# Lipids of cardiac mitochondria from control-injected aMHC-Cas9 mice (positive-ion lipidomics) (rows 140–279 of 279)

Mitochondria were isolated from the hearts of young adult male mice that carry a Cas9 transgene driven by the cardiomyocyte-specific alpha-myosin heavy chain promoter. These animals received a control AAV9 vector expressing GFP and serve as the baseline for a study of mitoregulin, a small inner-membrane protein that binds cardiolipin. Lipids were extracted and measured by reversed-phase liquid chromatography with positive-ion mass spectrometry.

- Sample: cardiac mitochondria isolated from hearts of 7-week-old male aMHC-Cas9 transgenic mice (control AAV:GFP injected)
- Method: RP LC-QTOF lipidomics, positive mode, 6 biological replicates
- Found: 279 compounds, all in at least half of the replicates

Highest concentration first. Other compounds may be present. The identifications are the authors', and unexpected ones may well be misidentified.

- CL 36:3_38:6
- TG 15:0_18:1_18:2
- CL 34:1_34:1
- TG 16:0_17:1_18:1
- TG 12:0_18:2_18:2
- CL 16:0_18:1_16:0_18:2
- CL 32:2_36:3
- TG 17:1_18:2_18:2
- LPC 20:3
- TG 18:1_18:2_21:1
- TG 18:2_18:2_23:0
- Cer 18:1;O2/24:0
- Cer 18:2;O2/24:0
- TG O-16:0_18:2_22:6
- TG O-20:0_18:1_22:6
- Cer 18:1;O2/24:1
- TG 12:0_16:0_18:2
- TG 18:2_22:1_22:6
- TG 20:2_22:5_22:6
- SM 18:0;O2/16:0
- LPC O-16:1
- PE P-18:0_18:1
- TG 20:1_22:5_22:6
- BMP 22:6_22:6
- CL 34:1_38:6
- Cer 18:2;O2/22:0
- TG 22:6_22:6_22:6
- BMP 18:2_22:6
- TG 22:5_22:6_22:6
- TG O-16:0_18:1_22:5
- Cer 18:1;O2/18:0
- TG 15:0_18:2_18:2
- BMP 18:1_22:6
- Cer 18:1;O2/23:0
- LPC 20:4
- CL 34:2_34:2
- Cer 18:2;O2/20:0
- TG 17:0_18:2_22:6
- TG 17:1_18:4_22:0
- TG 22:4_22:6_22:6
- SM 18:1;O2/17:0
- SM 41:2;O2
- TG O-18:0_18:1_22:5
- CAR 16:0
- TG 14:1_16:0_22:6
- TG 17:1_18:2_22:6
- TG 17:0_18:1_22:6
- TG 20:1_22:4_22:6
- SM 18:0;O2/24:1
- TG 17:0_18:1_22:5
- SM 18:0;O2/22:0
- CL 40:6_40:8
- TG 15:2_16:0_18:2
- OxLPC 20:2 OO
- SM 34:2;O2
- TG 20:4_22:6_22:6
- TG 18:2_19:1_22:6
- SM 37:2;O2
- Cer 18:1;O2/24:2
- Cer 18:2;O2/24:1
- TG 17:1_18:1_20:4
- TG 18:3_22:6_22:6
- TG 12:0_16:1_18:2
- OxLPC 22:2 OO
- CL 40:8_42:9
- HexCer 18:1;O2/22:0
- SM 33:1;O2
- TG O-18:0_16:0_22:5
- TG 15:0_18:1_22:6
- CL 34:1_36:2
- Cer 18:1;O2/16:0
- TG 12:0_18:2_18:3
- TG O-18:0_16:0_18:2
- TG O-16:0_16:0_22:5
- Cer 18:2;O2/23:0
- TG 15:2_18:2_18:2
- CL 40:8_42:8
- CL 36:3_36:6
- TG 10:0_16:0_18:2
- TG 15:0_18:2_22:6
- TG 14:2_18:2_18:2
- TG 12:0_16:0_22:6
- TG 12:0_18:2_22:6
- PC P-22:6/22:6
- HexCer 18:1;O2/24:1
- Cer 18:1;O2/21:0
- LPC 19:0
- TG O-18:1_18:1_18:2
- TG O-18:1_16:0_18:2
- CAR 18:0
- SM 43:2;O2
- CL 36:1_36:3
- CAR 18:1
- HexCer 18:1;O2/20:0
- SM 18:0;O2/18:0
- CL 36:3_42:7
- CAR 18:2
- TG O-20:0_18:1_18:2
- SM 18:0;O2/20:0
- LPC O-16:0
- Cer 18:1;O2/18:1
- Cer 18:1;O2/19:0
- Cer 18:2;O2/18:0
- Cer 18:1;O2/22:1
- SPB 18:1;O2
- CAR 14:0
- LPC 20:0
- LPC 17:0
- HexCer 18:1;O2/24:0
- LPC 16:1
- Cer 18:0;O2/24:0
- CL 40:8_44:12
- LPC 20:1
- CL 38:7_40:8
- Hex2Cer 18:1;O2/20:0
- OxLPC 24:1 Ke,OH
- Cer 41:2;O2
- LPC 22:5
- Hex2Cer 18:1;O2/22:0
- OxLPC 20:2 OOO
- Cer 18:1;O2/17:0
- LPC 24:0
- HexCer 18:1;O2/16:0
- Cer 18:2;O2/24:2
- SM 18:0;O2/24:0
- Cer 18:0;O2/24:1
- OxLPC 22:2 OOO
- HexCer 18:1;O2/18:0
- Hex2Cer 18:1;O2/24:0
- Cer 18:1;O2/22:2
- CL 40:8_40:9
- CL 40:8_42:10
- Hex2Cer 18:1;O2/24:1
- SM 44:3;O2
- Cer 18:2;O2/16:0
- Cer 17:1;O2/16:0
- Cer 18:0;O2/18:1
- HexCer 18:0;O2/22:0
- HexCer 18:0;O2/18:0
- SM 32:0;O2